# Mus musculus Taf6l TAF6-like RNA polymerase II p300/CBP-associated factor-associated factor 65 kDa subunit 6L

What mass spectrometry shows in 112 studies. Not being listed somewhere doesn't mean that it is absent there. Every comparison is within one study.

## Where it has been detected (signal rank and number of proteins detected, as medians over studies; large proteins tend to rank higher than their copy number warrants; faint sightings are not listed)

- forebrain excitatory neurons [no. 560 of 4700 (1 study)]
- forearm bone [no. 790 of 6400 (1 study)]
- pelvis [no. 780 of 6100 (1 study)]
- femur [no. 850 of 6200 (1 study)]
- adipose tissue [no. 1100 of 6500 (1 study)]
- muscle stem cells [no. 1200 of 6900 (1 study)]
- calvaria [no. 1300 of 4600 (1 study)]
- quadriceps muscle [no. 1400 of 4000 (1 study)]
- MEF cells [no. 1800 of 5100 (1 study)]
- naive CD4+ T cells [no. 1800 of 4500 (1 study)]
- activated CD4+ T cells [no. 1900 of 4600 (2 studies)]
- lung adenocarcinoma cells [no. 2100 of 5500 (1 study)]
- oocytes [no. 2100 of 4700 (2 studies, 280 to 3900)]
- IMG microglial cells [no. 2800 of 7700 (2 studies, 1000 to 4600)]
- CGR8 cells [no. 2500 of 6000 (1 study)]
- spermatogonia [no. 2700 of 5900 (2 studies)]
- induced regulatory T cells [no. 2200 of 3800 (1 study)]
- pancreatic islets [no. 3200 of 8500 (2 studies, 950 to 5500)]
- fetal liver HSPCs [no. 2200 of 3800 (1 study)]
- spermatocytes [no. 3000 of 7000 (1 study)]
- dentate gyrus [no. 2600 of 4700 (1 study)]
- activated B cells [no. 3400 of 7800 (2 studies, 3300 to 3400)]
- bone marrow-derived macrophages [no. 3700 of 7800 (3 studies, 2600 to 4900)]
- BV-2 cells [no. 3300 of 6200 (3 studies, 2500 to 5200)]
- CD4+ T cells [no. 3700 of 7200 (4 studies, 3400 to 3900)]
- round spermatids [no. 3400 of 6100 (2 studies, 3100 to 3800)]
- testis [no. 4200 of 8900 (2 studies, 2000 to 6400)]
- Th17 cells [no. 3500 of 6000 (1 study)]
- mini-oocytes [no. 3600 of 6000 (1 study)]
- bone marrow inflammatory monocytes [no. 3700 of 6700 (1 study)]
- cytotoxic T cells [no. 3800 of 6800 (3 studies, 3700 to 4000)]
- Th2 cells [no. 3900 of 7200 (2 studies, 3600 to 4200)]
- immortalized bone marrow-derived macrophages [no. 3300 of 5100 (1 study)]
- colon epithelial cells [no. 4100 of 7700 (1 study)]
- hypothalamus [no. 3700 of 6300 (1 study)]
- MH22a cells [no. 3700 of 6300 (1 study)]
- NSC-34 cells [no. 3700 of 6300 (1 study)]
- Ba/F3 cells [no. 3600 of 5700 (1 study)]
- CD8+ T cells [no. 3900 of 6800 (9 studies, middle half 3800 to 4300)]
- cortical neurons [no. 4500 of 8600 (1 study)]
- B cells [no. 4000 of 6800 (2 studies, 3900 to 4100)]
- embryonic stem cells [no. 3900 of 6400 (9 studies, middle half 3600 to 4100)]
- T cells [no. 4100 of 6800 (2 studies, 3300 to 4800)]
- lymph node T cells [no. 4300 of 7000 (1 study)]
- Neuro-2a cells [no. 4400 of 7200 (2 studies, 4200 to 4600)]
- microglia [no. 4500 of 7400 (3 studies, 4500 to 5000)]
- retina [no. 4500 of 7300 (1 study)]
- primary neurons [no. 5100 of 9200 (1 study)]
- hematopoietic progenitor cells [no. 4300 of 6600 (1 study)]
- blood progenitor cells [no. 4800 of 8300 (1 study)]
- ML-1 cells [no. 4500 of 7000 (1 study)]
- anterior presomitic mesoderm [no. 4700 of 7500 (1 study)]
- spleen [no. 5100 of 8600 (3 studies, 2600 to 5600)]
- B16-F10 cells [no. 4700 of 7400 (1 study)]
- embryonic fibroblasts [no. 4700 of 7300 (6 studies, 1400 to 6100)]
- thymus [no. 4900 of 7900 (2 studies)]
- MutuDC cells [no. 4400 of 6400 (1 study)]
- hepatoma cells [no. 5200 of 8600 (1 study)]
- embryo head [no. 4800 of 7400 (1 study)]
- posterior presomitic mesoderm [no. 4900 of 7400 (1 study)]
- NIH-3T3 cells [no. 4700 of 6800 (2 studies)]
- spinal cord macrophages [no. 5300 of 8400 (1 study)]
- somites [no. 5100 of 7500 (1 study)]
- C2C12 cells [no. 5000 of 7200 (1 study)]
- hippocampus [no. 5100 of 7300 (1 study)]
- fibroblasts [no. 5500 of 7900 (1 study)]
- glomeruli [no. 6500 of 9700 (1 study)]

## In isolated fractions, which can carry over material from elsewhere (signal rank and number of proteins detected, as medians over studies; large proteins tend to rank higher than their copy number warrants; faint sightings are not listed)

- mesothelial cells, membranes [no. 460 of 6000 (1 study)]
- gonadal white adipocytes, culture medium [no. 560 of 6900 (1 study)]
- small intestinal epithelial cells, membranes [no. 570 of 6400 (1 study)]

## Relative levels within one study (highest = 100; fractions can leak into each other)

- fractions of neural stem cells: nucleus 100, whole 45, cytosol 40

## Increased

- mouse E14Tg2a embryonic stem cells | epiblast-like stem cells (72 h) vs 2iL ground state | quantified only in EpiLSC (n=3)
- subcutaneous white adipose tissue of male C57BL/6J mice | cold (5 °C) vs thermoneutral (30 °C), 3 weeks | 2.5x (n=5)

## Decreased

- mouse Ba/F3 pro-B cells expressing JAK2 V617F | Ybx1 shRNA knockdown vs non-targeting shRNA | 1.7x (n=4)
- membrane fraction of bone marrow cells from INR leukemic mice co-cultured with bone marrow endothelial cells | Compound 27 Elovl1 inhibitor (7 days) vs vehicle | 1.5x (n=3)
- brain of C57BL/6J mice | 4 weeks vs 1 week of age | 1.8x (n=9)
- mouse embryonic stem cells (E14TG2a) differentiated towards epiblast-like cells | 48 h of epiblast-like cell induction vs untreated | 1.8x (n=4)
- mouse embryonic stem cells (E14TG2a) differentiated towards epiblast-like cells | 72 h of epiblast-like cell induction vs untreated | 1.8x (n=4)
- immortalized bone-marrow-derived macrophages from mice | transfected Kdo2-lipid A (1 ng/mL, 24 h) vs untreated | 3.5x (n=3)
- immortalized bone-marrow-derived macrophages from mice | Pam3CSK4 priming then transfected Kdo2-lipid A vs untreated | 4.9x (n=3)
- immortalized bone-marrow-derived macrophages from mice | Pam3CSK4 priming then transfected lipid IVa vs untreated | 3x (n=3)
- livers of adult female mice after 24 h fasting | hepatocyte Tsc1 knockout vs wild type | 1.4x (n=4)
- livers of adult female mice after 24 h fasting | hepatocyte Tsc1 knockout with RagA GTP vs wild type | 2.5x (n=4)

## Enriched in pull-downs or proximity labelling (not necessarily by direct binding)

- BioID streptavidin pull-downs from cultured mouse cortical neurons | MECP2 BioID pull-down vs luciferase BioID control | 2.4x (n=3)
- streptavidin pull-downs with biotinylated RNA oligonucleotides from lysate of mouse NSC-34 cells | Biotin-pd7SK pull-down vs scrambled Biotin-scr control | quantified only in 7SK pull-down (n=3)

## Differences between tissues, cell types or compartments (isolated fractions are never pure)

- mouse neural stem cells | nucleus vs whole cell input | 2.2x higher (n=4)
- mouse neural stem cells | nucleus vs cytosol | 2.5x higher (n=4)